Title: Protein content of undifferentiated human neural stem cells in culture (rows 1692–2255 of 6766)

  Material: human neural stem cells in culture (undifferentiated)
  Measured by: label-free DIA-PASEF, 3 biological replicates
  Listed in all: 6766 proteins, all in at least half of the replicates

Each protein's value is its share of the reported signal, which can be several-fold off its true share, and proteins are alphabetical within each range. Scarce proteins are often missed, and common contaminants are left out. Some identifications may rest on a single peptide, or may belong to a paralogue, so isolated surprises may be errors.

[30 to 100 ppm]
  ABCF2 (ATP-binding cassette sub-family F member 2)
  ABHD16A (Phosphatidylserine lipase ABHD16A)
  ABI1 (Abl interactor 1)
  ACADVL (Very long-chain specific acyl-CoA dehydrogenase, mitochondrial)
  ACOT9 (Acyl-coenzyme A thioesterase 9, mitochondrial)
  ADAM10 (Disintegrin and metalloproteinase domain-containing protein 10)
  ADAM9 (Disintegrin and metalloproteinase domain-containing protein 9)
  ADD3 (Gamma-adducin)
  ADO (2-aminoethanethiol dioxygenase)
  ADPRS (ADP-ribosylhydrolase ARH3)
  AGPAT1 (1-acyl-sn-glycerol-3-phosphate acyltransferase alpha)
  AK4 (Adenylate kinase 4, mitochondrial)
  AK6 (Adenylate kinase isoenzyme 6)
  AKR7A2 (Aflatoxin B1 aldehyde reductase member 2)
  ALDH6A1 (Methylmalonate-semialdehyde/malonate-semialdehyde dehydrogenase [acylating], mitochondrial)
  ANAPC7 (Anaphase-promoting complex subunit 7)
  ANKFY1 (Rabankyrin-5)
  ANKHD1 (Ankyrin repeat and KH domain-containing protein 1)
  AP1G1 (AP-1 complex subunit gamma-1)
  AP1M1 (AP-1 complex subunit mu-1)
  AP2A2 (AP-2 complex subunit alpha-2)
  AP3D1 (AP-3 complex subunit delta-1)
  AP3M1 (AP-3 complex subunit mu-1)
  AP3S1 (AP-3 complex subunit sigma-1)
  ARFIP1 (Arfaptin-1)
  ARHGAP1 (Rho GTPase-activating protein 1)
  ARHGEF2 (Rho guanine nucleotide exchange factor 2)
  ARHGEF7 (Rho guanine nucleotide exchange factor 7)
  ARID3A (AT-rich interactive domain-containing protein 3A)
  ARID3B (AT-rich interactive domain-containing protein 3B)
  ARL1 (ADP-ribosylation factor-like protein 1)
  ARL6IP1 (ADP-ribosylation factor-like protein 6-interacting protein 1)
  ARL6IP4 (ADP-ribosylation factor-like protein 6-interacting protein 4)
  ARMC1 (Armadillo repeat-containing protein 1)
  ARMCX3 (Armadillo repeat-containing X-linked protein 3)
  ATAT1 (Alpha-tubulin N-acetyltransferase 1)
  ATF7IP (Activating transcription factor 7-interacting protein 1)
  ATL1 (Atlastin-1)
  ATP1A3 (Sodium/potassium-transporting ATPase subunit alpha-3)
  ATP5MK (ATP synthase F(0) complex subunit k, mitochondrial)
  ATP6V0A1 (V-type proton ATPase 116 kDa subunit a 1)
  ATP6V1F (V-type proton ATPase subunit F)
  ATP6V1G1 (V-type proton ATPase subunit G 1)
  BAIAP2 (BAR/IMD domain-containing adapter protein 2)
  BCAT2 (Branched-chain-amino-acid aminotransferase, mitochondrial)
  BCL7C (B-cell CLL/lymphoma 7 protein family member C)
  BNIP1 (Vesicle transport protein SEC20)
  BPNT2 (Golgi-resident adenosine 3',5'-bisphosphate 3'-phosphatase)
  BRD4 (Bromodomain-containing protein 4)
  BRK1 (Protein BRICK1)
  BSCL2 (Seipin)
  BTAF1 (TATA-binding protein-associated factor 172)
  BUD13 (BUD13 homolog)
  BUD31 (Protein BUD31 homolog)
  BYSL (Bystin)
  C11orf98 (Uncharacterized protein C11orf98)
  C12orf57 (Protein C10)
  CAB39 (Calcium-binding protein 39)
  CADM1 (Cell adhesion molecule 1)
  CADM4 (Cell adhesion molecule 4)
  CAPN1 (Calpain-1 catalytic subunit)
  CAPZA2 (F-actin-capping protein subunit alpha-2)
  CAST (Calpastatin)
  CBFB (Core-binding factor subunit beta)
  CCDC124 (Coiled-coil domain-containing protein 124)
  CCDC50 (Coiled-coil domain-containing protein 50)
  CCN2 (CCN family member 2)
  CD2BP2 (CD2 antigen cytoplasmic tail-binding protein 2)
  CD47 (Leukocyte surface antigen CD47)
  CD99 (CD99 antigen)
  CDC34 (Ubiquitin-conjugating enzyme E2 R1)
  CDIPT (CDP-diacylglycerol--inositol 3-phosphatidyltransferase)
  CEMIP2 (Cell surface hyaluronidase CEMIP2)
  CEP170 (Centrosomal protein of 170 kDa)
  CEPT1 (Choline/ethanolaminephosphotransferase 1)
  CETN2 (Centrin-2)
  CGGBP1 (CGG triplet repeat-binding protein 1)
  CHCHD1 (Small ribosomal subunit protein mS37)
  CHCHD2 (Coiled-coil-helix-coiled-coil-helix domain-containing protein 2)
  CHMP4B (Charged multivesicular body protein 4b)
  CHP1 (Calcineurin B homologous protein 1)
  CHURC1 (Protein Churchill)
  CLASP1 (CLIP-associating protein 1)
  CLCC1 (Chloride channel CLIC-like protein 1)
  CLINT1 (Clathrin interactor 1)
  CLIP2 (CAP-Gly domain-containing linker protein 2)
  CLPTM1L (Lipid scramblase CLPTM1L)
  CLPX (ATP-dependent clpX-like chaperone, mitochondrial)
  CLTB (Clathrin light chain B)
  CMAS (N-acylneuraminate cytidylyltransferase)
  CNOT1 (CCR4-NOT transcription complex subunit 1)
  CNOT10 (CCR4-NOT transcription complex subunit 10)
  CNTFR (Ciliary neurotrophic factor receptor subunit alpha)
  COL6A1 (Collagen alpha-1(VI) chain)
  COPS6 (COP9 signalosome complex subunit 6)
  COPS7B (COP9 signalosome complex subunit 7b)
  COPS8 (COP9 signalosome complex subunit 8)
  CPNE2 (Copine-2)
  CPOX (Oxygen-dependent coproporphyrinogen-III oxidase, mitochondrial)
  CPSF2 (Cleavage and polyadenylation specificity factor subunit 2)
  CPSF3 (Cleavage and polyadenylation specificity factor subunit 3)
  CPVL (Probable serine carboxypeptidase CPVL)
  CRIPT (Cysteine-rich PDZ-binding protein)
  CRK (Adapter molecule crk)
  CSK (Tyrosine-protein kinase CSK)
  CSNK1A1 (Casein kinase I isoform alpha)
  CSNK1E (Casein kinase I isoform epsilon)
  CSTF1 (Cleavage stimulation factor subunit 1)
  CSTF3 (Cleavage stimulation factor subunit 3)
  CTPS2 (CTP synthase 2)
  CTSA (Lysosomal protective protein)
  CUL2 (Cullin-2)
  CUL3 (Cullin-3)
  CUL4B (Cullin-4B)
  CUL5 (Cullin-5)
  CYB5A (Cytochrome b5)
  CYFIP1 (Cytoplasmic FMR1-interacting protein 1)
  DACH1 (Dachshund homolog 1)
  DARS2 (Aspartate--tRNA ligase, mitochondrial)
  DCAF1 (DDB1- and CUL4-associated factor 1)
  DCTD (Deoxycytidylate deaminase)
  DDA1 (DET1- and DDB1-associated protein 1)
  DDRGK1 (DDRGK domain-containing protein 1)
  DDX19B (ATP-dependent RNA helicase DDX19B)
  DDX50 (ATP-dependent RNA helicase DDX50)
  DERL1 (Derlin-1)
  DFFA (DNA fragmentation factor subunit alpha)
  DIDO1 (Death-inducer obliterator 1)
  DLGAP4 (Disks large-associated protein 4)
  DNAAF5 (Dynein axonemal assembly factor 5)
  DNAJC10 (DnaJ homolog subfamily C member 10)
  DNMT1 (DNA (cytosine-5)-methyltransferase 1)
  DPM3 (Dolichol-phosphate mannosyltransferase subunit 3)
  DTD1 (D-aminoacyl-tRNA deacylase 1)
  DUSP3 (Dual specificity protein phosphatase 3)
  ECE1 (Endothelin-converting enzyme 1)
  ECHDC1 (Ethylmalonyl-CoA decarboxylase)
  ECPAS (Proteasome adapter and scaffold protein ECM29)
  EEA1 (Early endosome antigen 1)
  EFNB2 (Ephrin-B2)
  EHD1 (EH domain-containing protein 1)
  EIF1AY (Eukaryotic translation initiation factor 1A, Y-chromosomal)
  EIF2B5 (Translation initiation factor eIF2B subunit epsilon)
  EIF4A2 (Eukaryotic initiation factor 4A-II)
  EMC7 (Endoplasmic reticulum membrane protein complex subunit 7)
  EMG1 (Ribosomal RNA small subunit methyltransferase NEP1)
  ENOPH1 (Enolase-phosphatase E1)
  EPHA3 (Ephrin type-A receptor 3)
  EPHB2 (Ephrin type-B receptor 2)
  ERAP1 (Endoplasmic reticulum aminopeptidase 1)
  ERGIC3 (Endoplasmic reticulum-Golgi intermediate compartment protein 3)
  ERLIN1 (Erlin-1)
  EXOC7 (Exocyst complex component 7)
  EXOSC10 (Exosome complex component 10)
  EXOSC8 (Exosome complex component RRP43)
  EXTL3 (Exostosin-like 3)
  FAHD2A (Oxaloacetate tautomerase FAHD2A, mitochondrial)
  FKBP1A (Peptidyl-prolyl cis-trans isomerase FKBP1A)
  FKBP8 (Peptidyl-prolyl cis-trans isomerase FKBP8)
  FLII (Protein flightless-1 homolog)
  FMR1 (Fragile X messenger ribonucleoprotein 1)
  FNDC3A (Fibronectin type-III domain-containing protein 3A)
  FRG1 (Protein FRG1)
  FTH1 (Ferritin heavy chain)
  FTO (Alpha-ketoglutarate-dependent dioxygenase FTO)
  GAA (Lysosomal alpha-glucosidase)
  GALNT1 (Polypeptide N-acetylgalactosaminyltransferase 1)
  GATAD2B (Transcriptional repressor p66-beta)
  GATD3 (Glutamine amidotransferase-like class 1 domain-containing protein 3, mitochondrial)
  GCLM (Glutamate--cysteine ligase regulatory subunit)
  GEMIN5 (Gem-associated protein 5)
  GGCT (Gamma-glutamylcyclotransferase)
  GIGYF2 (GRB10-interacting GYF protein 2)
  GLB1 (Beta-galactosidase)
  GLRX5 (Glutaredoxin-related protein 5, mitochondrial)
  GMPPB (Mannose-1-phosphate guanylyltransferase catalytic subunit beta)
  GNB1 (Guanine nucleotide-binding protein G(I)/G(S)/G(T) subunit beta-1)
  GNG12 (Guanine nucleotide-binding protein G(I)/G(S)/G(O) subunit gamma-12)
  GNL1 (Guanine nucleotide-binding protein-like 1)
  GOLIM4 (Golgi integral membrane protein 4)
  GOLM2 (Protein GOLM2)
  GPC4 (Glypican-4)
  GPD2 (Glycerol-3-phosphate dehydrogenase, mitochondrial)
  GRPEL1 (GrpE protein homolog 1, mitochondrial)
  GSTK1 (Glutathione S-transferase kappa 1)
  GSTM2 (Glutathione S-transferase Mu 2)
  GSTM3 (Glutathione S-transferase Mu 3)
  GSTZ1 (Maleylacetoacetate isomerase)
  GTF2A1 (Transcription initiation factor IIA subunit 1)
  GTF2F1 (General transcription factor IIF subunit 1)
  GTF3C1 (General transcription factor 3C polypeptide 1)
  GTF3C3 (General transcription factor 3C polypeptide 3)
  GTF3C4 (General transcription factor 3C polypeptide 4)
  GTPBP1 (GTP-binding protein 1)
  GTPBP4 (GTP-binding protein 4)
  HDHD5 (Haloacid dehalogenase-like hydrolase domain-containing 5)
  HEXA (Beta-hexosaminidase subunit alpha)
  HEXB (Beta-hexosaminidase subunit beta)
  HGH1 (Protein HGH1 homolog)
  HIBCH (3-hydroxyisobutyryl-CoA hydrolase, mitochondrial)
  HINT2 (Adenosine 5'-monophosphoramidase HINT2)
  HMGCR (3-hydroxy-3-methylglutaryl-coenzyme A reductase)
  HMGN2 (Non-histone chromosomal protein HMG-17)
  HPRT1 (Hypoxanthine-guanine phosphoribosyltransferase)
  HS2ST1 (Heparan sulfate 2-O-sulfotransferase 1)
  HSPA13 (Heat shock 70 kDa protein 13)
  HSPA4L (Heat shock 70 kDa protein 4L)
  HSPBP1 (Hsp70-binding protein 1)
  IARS2 (Isoleucine--tRNA ligase, mitochondrial)
  IDH3A (Isocitrate dehydrogenase [NAD] subunit alpha, mitochondrial)
  IFT27 (Intraflagellar transport protein 27 homolog)
  IGF1R (Insulin-like growth factor 1 receptor)
  IGFBP2 (Insulin-like growth factor-binding protein 2)
  ILK (Scaffold protein ILK)
  ILKAP (Integrin-linked kinase-associated serine/threonine phosphatase 2C)
  ILVBL (2-hydroxyacyl-CoA lyase 2)
  IRF2BP1 (Interferon regulatory factor 2-binding protein 1)
  IRF2BPL (Probable E3 ubiquitin-protein ligase IRF2BPL)
  ISOC2 (Isochorismatase domain-containing protein 2)
  ITGAV (Integrin alpha-V)
  ITGB5 (Integrin beta-5)
  ITGB8 (Integrin beta-8)
  ITPRID2 (Protein ITPRID2)
  JAM2 (Junctional adhesion molecule B)
  JAM3 (Junctional adhesion molecule C)
  KCTD5 (BTB/POZ domain-containing protein KCTD5)
  KDM3B (Lysine-specific demethylase 3B)
  KIF11 (Kinesin-like protein KIF11)
  KIF21A (Kinesin-like protein KIF21A)
  KIF4A (Chromosome-associated kinesin KIF4A)
  KIFC1 (Kinesin-like protein KIFC1)
  KRR1 (KRR1 small subunit processome component homolog)
  LAMTOR2 (Ragulator complex protein LAMTOR2)
  LAMTOR3 (Ragulator complex protein LAMTOR3)
  LARS2 (Leucine--tRNA ligase, mitochondrial)
  LCMT1 (Leucine carboxyl methyltransferase 1)
  LEMD2 (LEM domain-containing protein 2)
  LGALS1 (Galectin-1)
  LIG1 (DNA ligase 1)
  LIG3 (DNA ligase 3)
  LIMD2 (LIM domain-containing protein 2)
  LLGL1 (Lethal(2) giant larvae protein homolog 1)
  LPCAT1 (Lysophosphatidylcholine acyltransferase 1)
  LRP1 (Prolow-density lipoprotein receptor-related protein 1)
  LRRC57 (Leucine-rich repeat-containing protein 57)
  LRRFIP2 (Leucine-rich repeat flightless-interacting protein 2)
  LSG1 (Large subunit GTPase 1 homolog)
  LZIC (Protein LZIC)
  MAGI1 (Membrane-associated guanylate kinase, WW and PDZ domain-containing protein 1)
  MAN2B1 (Lysosomal alpha-mannosidase)
  MAP1A (Microtubule-associated protein 1A)
  MAP1LC3B2/MAP1LC3B (Microtubule-associated protein 1 light chain 3 beta 2)
  MAP1S (Microtubule-associated protein 1S)
  MAP4K4 (Mitogen-activated protein kinase kinase kinase kinase 4)
  MAP7D1 (MAP7 domain-containing protein 1)
  MBD3 (Methyl-CpG-binding domain protein 3)
  MCMBP (Mini-chromosome maintenance complex-binding protein)
  MCU (Calcium uniporter protein, mitochondrial)
  MDC1 (Mediator of DNA damage checkpoint protein 1)
  METAP1 (Methionine aminopeptidase 1)
  METTL9 (Protein-L-histidine N-pros-methyltransferase)
  MIEN1 (Migration and invasion enhancer 1)
  MIX23 (Protein MIX23)
  MORC2 (ATPase MORC2)
  MPG (DNA-3-methyladenine glycosylase)
  MPST (3-mercaptopyruvate sulfurtransferase)
  MRC2 (C-type mannose receptor 2)
  MRPL11 (Large ribosomal subunit protein uL11m)
  MRPL15 (Large ribosomal subunit protein uL15m)
  MRPL19 (Large ribosomal subunit protein bL19m)
  MRPL21 (Large ribosomal subunit protein bL21m)
  MRPL24 (Large ribosomal subunit protein uL24m)
  MRPL27 (Large ribosomal subunit protein bL27m)
  MRPL37 (Large ribosomal subunit protein mL37)
  MRPL38 (Large ribosomal subunit protein mL38)
  MRPL39 (Large ribosomal subunit protein mL39)
  MRPL43 (Large ribosomal subunit protein mL43)
  MRPL44 (Large ribosomal subunit protein mL44)
  MRPL53 (Large ribosomal subunit protein mL53)
  MRPL9 (Large ribosomal subunit protein bL9m)
  MRPS2 (Small ribosomal subunit protein uS2m)
  MRPS23 (Small ribosomal subunit protein mS23)
  MRPS27 (Small ribosomal subunit protein mS27)
  MRPS31 (Small ribosomal subunit protein mS31)
  MSI2 (RNA-binding protein Musashi homolog 2)
  MSMO1 (Methylsterol monooxygenase 1)
  MTAP (S-methyl-5'-thioadenosine phosphorylase)
  MTCH1 (Mitochondrial carrier homolog 1)
  MTHFD2 (Bifunctional methylenetetrahydrofolate dehydrogenase/cyclohydrolase, mitochondrial)
  MTX2 (Metaxin-2)
  MYBBP1A (Myb-binding protein 1A)
  MYCBP (c-Myc-binding protein)
  NAE1 (NEDD8-activating enzyme E1 regulatory subunit)
  NAGA (Alpha-N-acetylgalactosaminidase)
  NCAPH (Condensin complex subunit 2)
  NCKAP1 (Nck-associated protein 1)
  NDRG3 (Protein NDRG3)
  NDUFA3 (NADH dehydrogenase [ubiquinone] 1 alpha subcomplex subunit 3)
  NDUFA6 (NADH dehydrogenase [ubiquinone] 1 alpha subcomplex subunit 6)
  NDUFA8 (NADH dehydrogenase [ubiquinone] 1 alpha subcomplex subunit 8)
  NDUFB1 (NADH dehydrogenase [ubiquinone] 1 beta subcomplex subunit 1)
  NDUFB11 (NADH dehydrogenase [ubiquinone] 1 beta subcomplex subunit 11, mitochondrial)
  NDUFB8 (NADH dehydrogenase [ubiquinone] 1 beta subcomplex subunit 8, mitochondrial)
  NDUFC2 (NADH dehydrogenase [ubiquinone] 1 subunit C2)
  NELFE (Negative elongation factor E)
  NENF (Neudesin)
  NEO1 (Neogenin)
  NFYB (Nuclear transcription factor Y subunit beta)
  NFYC (Nuclear transcription factor Y subunit gamma)
  NHERF1 (Na(+)/H(+) exchange regulatory cofactor NHE-RF1)
  NHLRC2 (NHL repeat-containing protein 2)
  NHP2 (H/ACA ribonucleoprotein complex subunit 2)
  NIT1 (Deaminated glutathione amidase)
  NLRP2 (NACHT, LRR and PYD domains-containing protein 2)
  NOL7 (U3 small nucleolar RNA-associated protein NOL7)
  NPM3 (Nucleoplasmin-3)
  NQO1 (NAD(P)H dehydrogenase [quinone] 1)
  NR2F2 (COUP transcription factor 2)
  NRBP1 (Nuclear receptor-binding protein)
  NRDC (Nardilysin)
  NSUN2 (RNA cytosine C(5)-methyltransferase NSUN2)
  NT5C2 (Cytosolic purine 5'-nucleotidase)
  NUBP1 (Cytosolic Fe-S cluster assembly factor NUBP1)
  NUDT11 (Diphosphoinositol polyphosphate phosphohydrolase 3-beta)
  NUDT3 (Diphosphoinositol polyphosphate phosphohydrolase 1)
  NUFIP2 (FMR1-interacting protein NUFIP2)
  NUP153 (Nuclear pore complex protein Nup153)
  NUP155 (Nuclear pore complex protein Nup155)
  NUP188 (Nucleoporin NUP188)
  NUP37 (Nucleoporin Nup37)
  NUP43 (Nucleoporin Nup43)
  NXF1 (Nuclear RNA export factor 1)
  ORMDL3 (ORM1-like protein 3)
  OS9 (Protein OS-9)
  OSBPL8 (Oxysterol-binding protein-related protein 8)
  OSGEP (tRNA N6-adenosine threonylcarbamoyltransferase)
  OXCT1 (Succinyl-CoA:3-ketoacid coenzyme A transferase 1, mitochondrial)
  P3H1 (Prolyl 3-hydroxylase 1)
  PACS1 (Phosphofurin acidic cluster sorting protein 1)
  PAK1 (Serine/threonine-protein kinase PAK 1)
  PALM (Paralemmin-1)
  PAPOLA (Poly(A) polymerase alpha)
  PBRM1 (Protein polybromo-1)
  PBXIP1 (Pre-B-cell leukemia transcription factor-interacting protein 1)
  PC (Pyruvate carboxylase, mitochondrial)
  PCCB (Propionyl-CoA carboxylase beta chain, mitochondrial)
  PDCD11 (Protein RRP5 homolog)
  PDCD6IP (Programmed cell death 6-interacting protein)
  PDCL3 (Phosducin-like protein 3)
  PDPR (Pyruvate dehydrogenase phosphatase regulatory subunit, mitochondrial)
  PDS5B (Sister chromatid cohesion protein PDS5 homolog B)
  PEA15 (Astrocytic phosphoprotein PEA-15)
  PEF1 (Peflin)
  PES1 (Pescadillo homolog)
  PGM2 (Phosphopentomutase)
  PIGS (GPI-anchor transamidase component PIGS)
  PIGT (GPI-anchor transamidase component PIGT)
  PIGU (GPI-anchor transamidase component PIGU)
  PITPNA (Phosphatidylinositol transfer protein alpha isoform)
  PLGRKT (Plasminogen receptor (KT))
  PLRG1 (Pleiotropic regulator 1)
  PLXNA1 (Plexin-A1)
  PLXNB2 (Plexin-B2)
  PMPCB (Mitochondrial-processing peptidase subunit beta)
  PNKD (Probable thioesterase PNKD)
  PNO1 (RNA-binding protein PNO1)
  PNPT1 (Polyribonucleotide nucleotidyltransferase 1, mitochondrial)
  POGLUT1 (Protein O-glucosyltransferase 1)
  POLD1 (DNA polymerase delta catalytic subunit)
  POLDIP2 (Polymerase delta-interacting protein 2)
  POLR1C (DNA-directed RNA polymerases I and III subunit RPAC1)
  POLR1D (DNA-directed RNA polymerases I and III subunit RPAC2)
  POLR2A (DNA-directed RNA polymerase II subunit RPB1)
  POLR2B (DNA-directed RNA polymerase II subunit RPB2)
  POLR2D (DNA-directed RNA polymerase II subunit RPB4)
  POLR2G (DNA-directed RNA polymerase II subunit RPB7)
  PPIL4 (Peptidyl-prolyl cis-trans isomerase-like 4)
  PPP1R8 (Nuclear inhibitor of protein phosphatase 1)
  PPP2R1B (Serine/threonine-protein phosphatase 2A 65 kDa regulatory subunit A beta isoform)
  PPP2R2A (Serine/threonine-protein phosphatase 2A 55 kDa regulatory subunit B alpha isoform)
  PPP3CA (Protein phosphatase 3 catalytic subunit alpha)
  PPP4C (Serine/threonine-protein phosphatase 4 catalytic subunit)
  PPP4R3A (Serine/threonine-protein phosphatase 4 regulatory subunit 3A)
  PREX1 (Phosphatidylinositol 3,4,5-trisphosphate-dependent Rac exchanger 1 protein)
  PRKACB (cAMP-dependent protein kinase catalytic subunit beta)
  PRP4K (Serine/threonine-protein kinase PRP4 homolog)
  PRPF3 (U4/U6 small nuclear ribonucleoprotein Prp3)
  PSMG2 (Proteasome assembly chaperone 2)
  PTRHD1 (Putative peptidyl-tRNA hydrolase PTRHD1)
  PWP2 (Periodic tryptophan protein 2 homolog)
  QTRT1 (Queuine tRNA-ribosyltransferase catalytic subunit 1)
  RAB33B (Ras-related protein Rab-33B)
  RAB5IF (GEL complex subunit OPTI)
  RAB8B (Ras-related protein Rab-8B)
  RAC3 (Ras-related C3 botulinum toxin substrate 3)
  RAE1 (mRNA export factor RAE1)
  RAI14 (Ankycorbin)
  RANBP3 (Ran-binding protein 3)
  RANBP9 (Ran-binding protein 9)
  RAP1GDS1 (Rap1 GTPase-GDP dissociation stimulator 1)
  RBBP9 (Serine hydrolase RBBP9)
  RBFOX2 (RNA binding protein fox-1 homolog 2)
  RBM12B (RNA-binding protein 12B)
  RBPJ (Recombining binding protein suppressor of hairless)
  RBX1 (E3 ubiquitin-protein ligase RBX1)
  RER1 (Protein RER1)
  REXO2 (Oligoribonuclease, mitochondrial)
  RFC1 (Replication factor C subunit 1)
  RFC3 (Replication factor C subunit 3)
  RFC5 (Replication factor C subunit 5)
  RFT1 (Man(5)GlcNAc(2)-PP-dolichol translocation protein RFT1)
  RFX3 (Transcription factor RFX3)
  RHOB (Rho-related GTP-binding protein RhoB)
  RHOT1 (Mitochondrial Rho GTPase 1)
  RIC8A (Chaperone Ric-8A)
  RNF20 (E3 ubiquitin-protein ligase BRE1A)
  RNMT (mRNA cap guanine-N(7) methyltransferase)
  ROCK2 (Rho-associated protein kinase 2)
  RPRD1A (Regulation of nuclear pre-mRNA domain-containing protein 1A)
  RPS6KA3 (Ribosomal protein S6 kinase alpha-3)
  RPUSD3 (Mitochondrial mRNA pseudouridine synthase RPUSD3)
  RRAGC (Ras-related GTP-binding protein C)
  RRAS2 (Ras-related protein R-Ras2)
  RRM2 (Ribonucleoside-diphosphate reductase subunit M2)
  RRP12 (RRP12-like protein)
  RRP1B (Ribosomal RNA processing protein 1 homolog B)
  RSU1 (Ras suppressor protein 1)
  RTCA (RNA 3'-terminal phosphate cyclase)
  RTN3 (Reticulon-3)
  SACM1L (Phosphatidylinositol-3-phosphatase SAC1)
  SALL1 (Sal-like protein 1)
  SAP18 (Histone deacetylase complex subunit SAP18)
  SAP30BP (SAP30-binding protein)
  SCAF4 (SR-related and CTD-associated factor 4)
  SCAF8 (SR-related and CTD-associated factor 8)
  SCAMP3 (Secretory carrier-associated membrane protein 3)
  SCYL2 (SCY1-like protein 2)
  SDF2L1 (Stromal cell-derived factor 2-like protein 1)
  SEC16A (Protein transport protein Sec16A)
  SEC62 (Translocation protein SEC62)
  SEC63 (Translocation protein SEC63 homolog)
  SEH1L (Nucleoporin SEH1)
  SERINC1 (Serine incorporator 1)
  SFRP2 (Secreted frizzled-related protein 2)
  SFT2D3 (Vesicle transport protein SFT2C)
  SH3GLB1 (Endophilin-B1)
  SIGMAR1 (Sigma non-opioid intracellular receptor 1)
  SIN3A (Paired amphipathic helix protein Sin3a)
  SKI (Ski oncogene)
  SKIC8 (Superkiller complex protein 8)
  SLC1A5 (Neutral amino acid transporter B(0))
  SLC25A12 (Electrogenic aspartate/glutamate antiporter SLC25A12, mitochondrial)
  SLC27A4 (Long-chain fatty acid transport protein 4)
  SLC35B2 (Adenosine 3'-phospho 5'-phosphosulfate transporter 1)
  SLC35F6 (Solute carrier family 35 member F6)
  SMAD4 (Mothers against decapentaplegic homolog 4)
  SMAP1 (Stromal membrane-associated protein 1)
  SMCHD1 (Structural maintenance of chromosomes flexible hinge domain-containing protein 1)
  SMIM20 (Small integral membrane protein 20)
  SNX2 (Sorting nexin-2)
  SNX3 (Sorting nexin-3)
  SORT1 (Sortilin)
  SOX3 (Transcription factor SOX-3)
  SPAG9 (C-Jun-amino-terminal kinase-interacting protein 4)
  SPTLC1 (Serine palmitoyltransferase 1)
  SRGAP2 (SLIT-ROBO Rho GTPase-activating protein 2)
  SRP19 (Signal recognition particle 19 kDa protein)
  SRP72 (Signal recognition particle subunit SRP72)
  SRPK1 (SRSF protein kinase 1)
  SS18 (Protein SSXT)
  SSBP3 (Single-stranded DNA-binding protein 3)
  SSU72 (RNA polymerase II subunit A C-terminal domain phosphatase SSU72)
  STAG2 (Cohesin subunit SA-2)
  STAM (Signal transducing adapter molecule 1)
  STAMBP (STAM-binding protein)
  STARD3NL (STARD3 N-terminal-like protein)
  STAU1 (Double-stranded RNA-binding protein Staufen homolog 1)
  STK24 (Serine/threonine-protein kinase 24)
  SUCLG2 (Succinate--CoA ligase [GDP-forming] subunit beta, mitochondrial)
  SUGP2 (SURP and G-patch domain-containing protein 2)
  SUN2 (SUN domain-containing protein 2)
  SUPT5H (Transcription elongation factor SPT5)
  SUPT6H (Transcription elongation factor SPT6)
  SYMPK (Symplekin)
  SYNJ2BP (Synaptojanin-2-binding protein)
  SYPL1 (Synaptophysin-like protein 1)
  SYT1 (Synaptotagmin-1)
  TAF15 (TATA-binding protein-associated factor 2N)
  TAX1BP3 (Tax1-binding protein 3)
  TBCC (Tubulin-specific chaperone C)
  TBL3 (Transducin beta-like protein 3)
  TERF2 (Telomeric repeat-binding factor 2)
  TERF2IP (Telomeric repeat-binding factor 2-interacting protein 1)
  TFCP2 (Alpha-globin transcription factor CP2)
  THOC1 (THO complex subunit 1)
  THOC3 (THO complex subunit 3)
  THY1 (Thy-1 membrane glycoprotein)
  THYN1 (Thymocyte nuclear protein 1)
  TIGAR (Fructose-2,6-bisphosphatase TIGAR)
  TIMM22 (Mitochondrial import inner membrane translocase subunit Tim22)
  TIMM23 (Mitochondrial import inner membrane translocase subunit Tim23)
  TIMM9 (Mitochondrial import inner membrane translocase subunit Tim9)
  TIPRL (TIP41-like protein)
  TJP1 (Tight junction protein 1)
  TLE1 (Transducin-like enhancer protein 1)
  TM9SF2 (Transmembrane 9 superfamily member 2)
  TMED4 (Transmembrane emp24 domain-containing protein 4)
  TMEM11 (Transmembrane protein 11, mitochondrial)
  TMEM126A (Transmembrane protein 126A)
  TMEM128 (Transmembrane protein 128)
  TMEM258 (Dolichyl-diphosphooligosaccharide--protein glycosyltransferase subunit TMEM258)
  TMEM65 (Transmembrane protein 65)
  TMOD3 (Tropomodulin-3)
  TMX4 (Thioredoxin-related transmembrane protein 4)
  TNKS1BP1 (182 kDa tankyrase-1-binding protein)
  TNPO3 (Transportin-3)
  TOMM34 (Mitochondrial import receptor subunit TOM34)
  TOMM6 (Mitochondrial import receptor subunit TOM6 homolog)
  TPM2 (Tropomyosin beta chain)
  TRAPPC3 (Trafficking protein particle complex subunit 3)
  TRIM2 (Tripartite motif-containing protein 2)
  TRIM71 (E3 ubiquitin-protein ligase TRIM71)
  TRIP12 (E3 ubiquitin-protein ligase TRIP12)
  TSC22D1 (TSC22 domain family protein 1)
  TSG101 (Tumor susceptibility gene 101 protein)
  TSPAN6 (Tetraspanin-6)
  TSR1 (Pre-rRNA-processing protein TSR1 homolog)
  TTLL12 (Tubulin--tyrosine ligase-like protein 12)
  TUBG1 (Tubulin gamma-1 chain)
  TUBGCP2 (Gamma-tubulin complex component 2)
  TYMS (Thymidylate synthase)
  UBA3 (NEDD8-activating enzyme E1 catalytic subunit)
  UBA6 (Ubiquitin-like modifier-activating enzyme 6)
  UBE2A (Ubiquitin-conjugating enzyme E2 A)
  UBE2C (Ubiquitin-conjugating enzyme E2 C)
  UBE2E3 (Ubiquitin-conjugating enzyme E2 E3)
  UBE2H (Ubiquitin-conjugating enzyme E2 H)
  UBE2R2 (Ubiquitin-conjugating enzyme E2 R2)
  UBE3A (Ubiquitin-protein ligase E3A)
  UBLCP1 (Ubiquitin-like domain-containing CTD phosphatase 1)
  UBR4 (E3 ubiquitin-protein ligase UBR4)
  UCHL3 (Ubiquitin carboxyl-terminal hydrolase isozyme L3)
  UMPS (Uridine 5'-monophosphate synthase)
  UNC119B (Protein unc-119 homolog B)
  UQCRB (Cytochrome b-c1 complex subunit 7)
  UTP18 (U3 small nucleolar RNA-associated protein 18 homolog)
  VAMP2 (Vesicle-associated membrane protein 2)
  VANGL2 (Vang-like protein 2)
  VKORC1L1 (Vitamin K epoxide reductase complex subunit 1-like protein 1)
  VPS25 (Vacuolar protein-sorting-associated protein 25)
  WDR12 (Ribosome biogenesis protein WDR12)
  WDR70 (WD repeat-containing protein 70)
  WIZ (Protein Wiz)
  XAB2 (Pre-mRNA-splicing factor SYF1)
  YIPF4 (Protein YIPF4)
  YKT6 (Synaptobrevin homolog YKT6)
  YLPM1 (YLP motif-containing protein 1)
  YTHDF2 (YTH domain-containing family protein 2)
  YTHDF3 (YTH domain-containing family protein 3)
  ZC3H11A (Zinc finger CCCH domain-containing protein 11A)
  ZC3H14 (Zinc finger CCCH domain-containing protein 14)
  ZMYM4 (Zinc finger MYM-type protein 4)
  ZNF219 (Zinc finger protein 219)
  ZNF428 (Zinc finger protein 428)